## SM 39:4

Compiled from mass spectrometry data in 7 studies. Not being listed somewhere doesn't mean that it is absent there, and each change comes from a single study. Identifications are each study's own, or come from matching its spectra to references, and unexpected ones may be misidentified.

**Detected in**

- blood serum (Homo sapiens); 3 studies
- blood plasma (Homo sapiens); 2 studies
- kidney (Mus musculus); 1 study
- distal colon (Rattus norvegicus); 1 study